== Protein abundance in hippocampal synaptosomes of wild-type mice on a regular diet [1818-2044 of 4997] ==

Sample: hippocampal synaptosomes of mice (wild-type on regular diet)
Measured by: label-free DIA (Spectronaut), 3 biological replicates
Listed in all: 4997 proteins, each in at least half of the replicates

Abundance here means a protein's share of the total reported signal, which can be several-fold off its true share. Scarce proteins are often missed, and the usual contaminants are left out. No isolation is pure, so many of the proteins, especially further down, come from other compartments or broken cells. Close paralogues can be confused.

rank	gene	protein	abundance (ppm)	usual_location
1818	Ddx3x	ATP-dependent RNA helicase DDX3X	51	cell membrane and nucleus
1819	Selenbp1	Methanethiol oxidase	50	nucleus and cytoplasm
1820	Acadl	Long-chain specific acyl-CoA dehydrogenase, mitochondrial	50	mitochondrion
1821	Arrb1	Beta-arrestin-1	50	cytoplasm and nucleus
1822	Acsl3	Fatty acid CoA ligase Acsl3	50	mitochondrion and peroxisome
1823	Ncstn	Nicastrin	50	membrane and cytoplasmic vesicle membrane
1824	Tsc22d1	TSC22 domain family protein 1	50	cytoplasm and nucleus
1825	Psmc6	26S proteasome regulatory subunit 10B	50	cytoplasm and nucleus
1826	Acbd6	Acyl-CoA-binding domain-containing protein 6	50	cytoplasm and nucleus
1827	Slc25a25	Mitochondrial adenyl nucleotide antiporter SLC25A25	50	mitochondrion
1828	Rps12	Small ribosomal subunit protein eS12	50	nucleus and nucleolus
1829	Csde1	Cold shock domain-containing protein E1	50	cytoplasm and stress granule
1830	Spata2l	Spermatogenesis-associated protein 2-like protein	50	
1831	Bcl2l1	Bcl-2-like protein 1	50	mitochondrion and nucleus
1832	Mapk10	Mitogen-activated protein kinase 10	50	cytoplasm and membrane
1833	Snx30	Sorting nexin-30	50	early endosome membrane
1834	Grip1	Glutamate receptor-interacting protein 1	50	membrane and cytoplasmic vesicle
1835	Glg1	Golgi apparatus protein 1	50	cell membrane and Golgi
1836	Calu	Calumenin	50	endoplasmic reticulum and Golgi
1837	Mrpl38	Large ribosomal subunit protein mL38	50	mitochondrion
1838	Hsd17b12	Very-long-chain 3-oxoacyl-CoA reductase	50	endoplasmic reticulum
1839	Bcs1l	Mitochondrial chaperone BCS1	50	mitochondrion
1840	M6pr	Cation-dependent mannose-6-phosphate receptor	50	lysosome
1841	Rpl38	Large ribosomal subunit protein eL38	50	cytoplasm
1842	Dnajb6	DnaJ homolog subfamily B member 6	49	cytoplasm and perinuclear region
1843	Hmgcs1	Hydroxymethylglutaryl-CoA synthase, cytoplasmic	49	cytoplasm
1844	Slc25a42	Mitochondrial coenzyme A transporter SLC25A42	49	mitochondrion
1845	Lysmd2	LysM and putative peptidoglycan-binding domain-containing protein 2	49	
1846	Rab23	Ras-related protein Rab-23	49	cell membrane and cytoplasm
1847	Zer1	Protein zer-1 homolog	49	
1848	Sdhd	Succinate dehydrogenase [ubiquinone] cytochrome b small subunit, mitochondrial	49	mitochondrion
1849	Hyou1	Hypoxia up-regulated protein 1	49	endoplasmic reticulum
1850	Rap2c	Ras-related protein Rap-2c	49	cytoplasm and recycling endosome membrane
1851	Comt	Catechol O-methyltransferase	49	cytoplasm and cell membrane
1852	Vcpip1	Deubiquitinating protein VCPIP1	49	nucleus and cytoplasm
1853	Alg2	Alpha-1,3/1,6-mannosyltransferase ALG2	49	endoplasmic reticulum
1854	Ccny	Cyclin-Y	49	cell membrane
1855	Msra	Mitochondrial peptide methionine sulfoxide reductase	48	mitochondrion and cytoplasm
1856	Armc8	Armadillo repeat-containing protein 8	48	nucleus and cytoplasm
1857	Hnmt	Histamine N-methyltransferase	48	cytoplasm
1858	Ap1g1	AP-1 complex subunit gamma-1	48	Golgi and cytoplasmic vesicle
1859	Pepd	Xaa-Pro dipeptidase	48	
1860	Abl2	Tyrosine-protein kinase ABL2	48	cytoplasm and cytoskeleton
1861	Brinp1	BMP/retinoic acid-inducible neural-specific protein 1	48	cytoplasm
1862	Ppp6c	Serine/threonine-protein phosphatase 6 catalytic subunit	48	mitochondrion and cytoplasm
1863	Traf3	TNF receptor-associated factor 3	48	cytoplasm and endosome
1864	Pdk2	[Pyruvate dehydrogenase (acetyl-transferring)] kinase isozyme 2, mitochondrial	48	mitochondrion
1865	Plch2	1-phosphatidylinositol 4,5-bisphosphate phosphodiesterase eta-2	48	cytoplasm and cell membrane
1866	Rab22a	Ras-related protein Rab-22A	48	endosome membrane and cell membrane
1867	Oscp1	Protein OSCP1	48	basal cell membrane
1868	Strip1	Striatin-interacting protein 1	48	cytoplasm
1869	Gltp	Glycolipid transfer protein	48	cytoplasm
1870	Rftn2	Raftlin-2	48	cell membrane
1871	Psmd2	26S proteasome non-ATPase regulatory subunit 2	47	
1872	Srgap2	SLIT-ROBO Rho GTPase-activating protein 2	47	cell membrane and cell projection
1873	Nomo1	BOS complex subunit NOMO1	47	endoplasmic reticulum
1874	Vcam1	Vascular cell adhesion protein 1	47	cell membrane and secreted
1875	Ppp3cc	Serine/threonine-protein phosphatase 2B catalytic subunit gamma isoform	47	mitochondrion
1876	Spag9	C-Jun-amino-terminal kinase-interacting protein 4	47	cytoplasm and perinuclear region
1877	Shisa9	Protein shisa-9	47	cell projection and dendritic spine membrane
1878	Snap47	Synaptosomal-associated protein 47	47	endomembrane system and cytoplasm
1879	Arhgap39	Rho GTPase-activating protein 39	47	nucleus
1880	Psph	Phosphoserine phosphatase	47	cytoplasm and cytosol
1881	Sar1b	Small COPII coat GTPase SAR1B	47	endoplasmic reticulum and Golgi
1882	Epn2	Epsin-2	47	cytoplasm
1883	Shroom2	Protein Shroom2	47	apical cell membrane and cell junction
1884	Rab31	Ras-related protein Rab-31	47	early endosome and Golgi
1885	Rpl36	Large ribosomal subunit protein eL36	47	cytoplasm and cytosol
1886	Pam	Peptidyl-glycine alpha-amidating monooxygenase	47	cytoplasmic vesicle and secretory vesicle membrane
1887	Samd14	Sterile alpha motif domain-containing protein 14	47	
1888	Cryab	Alpha-crystallin B chain	47	cytoplasm and cytosol
1889	Spire1	Protein spire homolog 1	47	cytoplasm and cytoskeleton
1890	Dtymk	Thymidylate kinase	47	
1891	Cdipt	CDP-diacylglycerol--inositol 3-phosphatidyltransferase	47	endoplasmic reticulum and cell membrane
1892	Alkbh6	Probable RNA/DNA demethylase ALKBH6	46	cytoplasm and nucleus
1893	Rasgrf2	Ras-specific guanine nucleotide-releasing factor 2	46	cytoplasm and cell membrane
1894	Iglon5	IgLON family member 5	46	secreted
1895	Arfip2	Arfaptin-2	46	Golgi
1896	Fsd1	Fibronectin type III and SPRY domain-containing protein 1	46	cytoplasm and cytoskeleton
1897	Acyp2	Acylphosphatase-2	46	
1898	Atpaf1	ATP synthase mitochondrial F1 complex assembly factor 1	46	mitochondrion
1899	Rpl22	Large ribosomal subunit protein eL22	46	cytoplasm
1900	Lzts2	Leucine zipper putative tumor suppressor 2	46	cytoplasm and cytoskeleton
1901	Sec14l2	SEC14-like protein 2	46	cytoplasm and nucleus
1902	Csnk1d	Casein kinase I isoform delta	46	cytoplasm and nucleus
1903	Me2	NAD-dependent malic enzyme, mitochondrial	46	mitochondrion
1904	Wdr54	WD repeat-containing protein 54	46	vesicle and cytoplasm
1905	Pex14	Peroxisomal membrane protein PEX14	46	peroxisome
1906	Numb	Protein numb homolog	46	cell membrane and endosome membrane
1907	Btbd17	BTB/POZ domain-containing protein 17	46	secreted
1908	Gstz1	Maleylacetoacetate isomerase	46	cytoplasm
1909	Rhot2	Mitochondrial Rho GTPase 2	46	mitochondrion
1910	Mkrn2	E3 ubiquitin-protein ligase makorin-2	46	cytoplasm and nucleus
1911	Map1lc3b	Microtubule-associated protein 1 light chain 3 beta	45	cytoplasmic vesicle and autophagosome membrane
1912	Get4	Golgi to ER traffic protein 4 homolog	45	cytoplasm and cytosol
1913	Rars1	Arginine--tRNA ligase, cytoplasmic	45	cytoplasm and cytosol
1914	Llgl1	Lethal(2) giant larvae protein homolog 1	45	early endosome membrane and Golgi
1915	Pycr3	Pyrroline-5-carboxylate reductase 3	45	cytoplasm
1916	Robo2	Roundabout homolog 2	45	membrane
1917	Kcnc1	Voltage-gated potassium channel KCNC1	45	cell membrane and cell projection
1918	Hibch	3-hydroxyisobutyryl-CoA hydrolase, mitochondrial	45	mitochondrion
1919	Ralbp1	RalA-binding protein 1	45	cell membrane and cytoplasm
1920	Plxna2	Plexin-A2	45	cell membrane
1921	Sec23a	Protein transport protein Sec23A	45	cytoplasmic vesicle and copii-coated vesicle membrane
1922	Gripap1	GRIP1-associated protein 1	45	early endosome membrane and recycling endosome membrane
1923	Slk	STE20-like serine/threonine-protein kinase	45	cytoplasm
1924	Lrfn1	Leucine-rich repeat and fibronectin type III domain-containing protein 1	45	membrane and synapse
1925	Hsd17b11	Estradiol 17-beta-dehydrogenase 11	45	endoplasmic reticulum and lipid droplet
1926	Ensa	Alpha-endosulfine	45	cytoplasm
1927	Arhgef2	Rho guanine nucleotide exchange factor 2	45	cytoplasm and cytoskeleton
1928	Pycr1	Pyrroline-5-carboxylate reductase 1, mitochondrial	45	mitochondrion
1929	Isca1	Iron-sulfur cluster assembly 1 homolog, mitochondrial	44	mitochondrion
1930	Ago3	Protein argonaute-3	44	cytoplasm and p-body
1931	Stx16	Syntaxin-16	44	Golgi
1932	Rap1b	Ras-related protein Rap-1b	44	cell membrane and cytoplasm
1933	Gspt1	Eukaryotic peptide chain release factor GTP-binding subunit ERF3A	44	
1934	Csnk1g3	Casein kinase I isoform gamma-3	44	cytoplasm
1935	Clvs1	Clavesin-1	44	Golgi and early endosome membrane
1936	Jam3	Junctional adhesion molecule C	44	cell membrane and cell junction
1937	Fbxo2	F-box only protein 2	44	cytoplasm and microsome membrane
1938	Itgav	Integrin alpha-V	44	cell membrane and cell junction
1939	Usp7	Ubiquitin carboxyl-terminal hydrolase 7	44	nucleus and cytoplasm
1940	Wipi2	WD repeat domain phosphoinositide-interacting protein 2	44	preautophagosomal structure membrane
1941	Dars2	Aspartate--tRNA ligase, mitochondrial	44	mitochondrion
1942	Nadk2	NAD kinase 2, mitochondrial	44	mitochondrion
1943	Cops2	COP9 signalosome complex subunit 2	44	cytoplasm and nucleus
1944	Fmnl2	Formin-like protein 2	44	
1945	Pgs1	CDP-diacylglycerol--glycerol-3-phosphate 3-phosphatidyltransferase, mitochondrial	44	mitochondrion
1946	Dock9	Dedicator of cytokinesis protein 9	44	endomembrane system
1947	Osbpl8	Oxysterol-binding protein-related protein 8	44	endoplasmic reticulum and nucleus
1948	Srpk2	SRSF protein kinase 2	44	cytoplasm and nucleus
1949	Coq6	Ubiquinone biosynthesis monooxygenase COQ6, mitochondrial	44	mitochondrion and Golgi
1950	Ppp1r12a	Protein phosphatase 1 regulatory subunit 12A	44	cytoplasm and cytoskeleton
1951	Stk39	STE20/SPS1-related proline-alanine-rich protein kinase	44	cytoplasm and nucleus
1952	Acsf3	Malonate--CoA ligase ACSF3, mitochondrial	44	mitochondrion
1953	Wdr48	WD repeat-containing protein 48	44	nucleus and cytoplasm
1954	Gnb4	Guanine nucleotide-binding protein subunit beta-4	44	
1955	Psme1	Proteasome activator complex subunit 1	44	
1956	Rmnd5a	E3 ubiquitin-protein ligase RMND5A	44	nucleus and nucleoplasm
1957	Acadvl	Very long-chain specific acyl-CoA dehydrogenase, mitochondrial	44	mitochondrion
1958	Tdrkh	Tudor and KH domain-containing protein	44	cytoplasm and mitochondrion
1959	Hadh	Hydroxyacyl-coenzyme A dehydrogenase, mitochondrial	44	mitochondrion and nucleus
1960	Exoc1	Exocyst complex component 1	44	midbody and midbody ring
1961	Vps16	Vacuolar protein sorting-associated protein 16 homolog	44	late endosome membrane and lysosome
1962	Ubac1	Ubiquitin-associated domain-containing protein 1	43	cytoplasm
1963	Pdap1	28 kDa heat- and acid-stable phosphoprotein	43	
1964	Trappc2l	Trafficking protein particle complex subunit 2-like protein	43	cytoplasm and perinuclear region
1965	Ppp1r1b	Protein phosphatase 1 regulatory subunit 1B	43	cytoplasm
1966	Mag	Myelin-associated glycoprotein	43	cell membrane and membrane raft
1967	Kcnj4	Inward rectifier potassium channel 4	43	cell membrane and postsynaptic cell membrane
1968	Pten	Phosphatidylinositol 3,4,5-trisphosphate 3-phosphatase and dual-specificity protein phosphatase PTEN	43	cytoplasm and nucleus
1969	Pdcd5	Programmed cell death protein 5	43	
1970	Dnajc19	Mitochondrial import inner membrane translocase subunit TIM14	43	mitochondrion
1971	Coa7	Cytochrome c oxidase assembly factor 7	43	mitochondrion
1972	Rgs14	Regulator of G-protein signaling 14	43	nucleus and pml body
1973	Aldh3a1	Aldehyde dehydrogenase, dimeric NADP-preferring	43	cytoplasm
1974	Tubg1	Tubulin gamma-1 chain	43	cytoplasm and cytoskeleton
1975	Psmd14	26S proteasome non-ATPase regulatory subunit 14	43	
1976	Acsl4	Long-chain-fatty-acid--CoA ligase 4	43	mitochondrion and peroxisome
1977	Dhrs4	Dehydrogenase/reductase SDR family member 4	43	peroxisome
1978	Kras	GTPase KRas	43	cell membrane and endomembrane system
1979	Fmnl1	Formin-like protein 1	43	cytoplasm and cell membrane
1980	Lrrc4c	Leucine-rich repeat-containing protein 4C	43	postsynaptic cell membrane
1981	Dmwd	Dystrophia myotonica WD repeat-containing protein	43	cytoplasm and nucleus
1982	Vac14	Protein VAC14 homolog	43	endosome membrane and microsome membrane
1983	Lypd1	Ly6/PLAUR domain-containing protein 1	43	cell membrane
1984	Fibp	Acidic fibroblast growth factor intracellular-binding protein	43	nucleus and endomembrane system
1985	Cbarp	Voltage-dependent calcium channel beta subunit-associated regulatory protein	43	cytoplasmic vesicle and secretory vesicle
1986	Arf5	ADP-ribosylation factor 5	43	Golgi and cytoplasm
1987	Trappc9	Trafficking protein particle complex subunit 9	43	Golgi and endoplasmic reticulum
1988	Gmppa	Mannose-1-phosphate guanylyltransferase regulatory subunit alpha	43	cytoplasm
1989	Plxnd1	Plexin-D1	42	cell membrane and cell projection
1990	Eif4a2	Eukaryotic initiation factor 4A-II	42	
1991	Mccc1	Methylcrotonoyl-CoA carboxylase subunit alpha, mitochondrial	42	mitochondrion
1992	Tnpo2	Transportin-2	42	cytoplasm and nucleus
1993	Adgrl2	Adhesion G protein-coupled receptor L2	42	postsynaptic cell membrane
1994	Ccdc136	Coiled-coil domain-containing protein 136	42	cytoplasmic vesicle and secretory vesicle
1995	Cnpy2	Protein canopy homolog 2	42	endoplasmic reticulum
1996	Apba1	Amyloid-beta A4 precursor protein-binding family A member 1	42	cytoplasm and perinuclear region
1997	Rps19	Small ribosomal subunit protein eS19	42	cytoplasm and nucleus
1998	Cul1	Cullin-1	42	
1999	Tacc1	Transforming acidic coiled-coil-containing protein 1	42	cytoplasm and nucleus
2000	Ank1	Ankyrin-1	42	cytoplasm and cytoskeleton
2001	Pde4d	3',5'-cyclic-AMP phosphodiesterase 4D	42	cytoplasm and membrane
2002	Anxa4	Annexin A4	42	zymogen granule membrane
2003	Uchl5	Ubiquitin carboxyl-terminal hydrolase isozyme L5	42	cytoplasm and nucleus
2004	Kcnd1	A-type voltage-gated potassium channel KCND1	42	cell membrane
2005	Metap2	Methionine aminopeptidase 2	42	cytoplasm
2006	Rhog	Rho-related GTP-binding protein RhoG	42	cell membrane
2007	Rps10	Small ribosomal subunit protein eS10	42	cytoplasm and nucleus
2008	Emc2	ER membrane protein complex subunit 2	42	endoplasmic reticulum
2009	Ptprn2	Receptor-type tyrosine-protein phosphatase N2	42	cytoplasmic vesicle and secretory vesicle membrane
2010	Cntfr	Ciliary neurotrophic factor receptor subunit alpha	42	cell membrane
2011	Rims2	Regulating synaptic membrane exocytosis protein 2	42	synapse and synaptosome
2012	Trim9	E3 ubiquitin-protein ligase TRIM9	42	cytoplasm and cell projection
2013	Nos1	Nitric oxide synthase 1	42	cell membrane and sarcolemma
2014	Apbb1	Amyloid beta precursor protein binding family B member 1	42	cell membrane and cytoplasm
2015	Rack1	Small ribosomal subunit protein RACK1	42	cell membrane and cytoplasm
2016	Hip1r	Huntingtin-interacting protein 1-related protein	42	cytoplasm and perinuclear region
2017	Ptgr3	Prostaglandin reductase-3	42	peroxisome
2018	Sh3bgrl2	SH3 domain-binding glutamic acid-rich-like protein 2	42	nucleus
2019	Plxnb2	Plexin-B2	41	cell membrane
2020	Mpp1	55 kDa erythrocyte membrane protein	41	cell membrane and cell projection
2021	Ntng2	Netrin-G2	41	cell membrane
2022	Tamalin	General receptor for phosphoinositides 1-associated scaffold protein	41	cytoplasm and perinuclear region
2023	Ptpn23	Tyrosine-protein phosphatase non-receptor type 23	41	nucleus and cytoplasm
2024	Stmn3	Stathmin-3	41	Golgi and cell projection
2025	Tnks1bp1	182 kDa tankyrase-1-binding protein	41	nucleus and cytoplasm
2026	Arpp19	cAMP-regulated phosphoprotein 19	41	cytoplasm
2027	Cuedc2	CUE domain-containing protein 2	41	cytoplasm and nucleus
2028	Nucb1	Nucleobindin-1	41	Golgi and cytoplasm
2029	Tiprl	TIP41-like protein	41	cytoplasm
2030	Akr7a2	Aflatoxin B1 aldehyde reductase member 2	41	mitochondrion and Golgi
2031	Stam	Signal transducing adapter molecule 1	41	cytoplasm and early endosome membrane
2032	Tjp1	Tight junction protein 1	41	cell membrane and cell junction
2033	Vps33a	Vacuolar protein sorting-associated protein 33A	41	cytoplasmic vesicle and late endosome membrane
2034	Osgep	tRNA N6-adenosine threonylcarbamoyltransferase	41	cytoplasm and nucleus
2035	Trappc6b	Trafficking protein particle complex subunit 6B	41	Golgi and endoplasmic reticulum
2036	Lamtor1	Ragulator complex protein LAMTOR1	41	lysosome and late endosome membrane
2037	Ddhd2	Triacylglycerol hydrolase DDHD2	41	cytoplasm and cytosol
2038	Micu1	Calcium uptake protein 1, mitochondrial	41	mitochondrion
2039	Tjp2	Tight junction protein 2	41	cell junction and adherens junction
2040	Slc7a10	Asc-type amino acid transporter 1	41	cell membrane
2041	Map2k7	Dual specificity mitogen-activated protein kinase kinase 7	41	nucleus and cytoplasm
2042	Ubxn1	UBX domain-containing protein 1	41	cytoplasm
2043	Cpne7	Copine-7	41	cytoplasm and nucleus
2044	Dusp15	Dual specificity protein phosphatase 15	41	cell membrane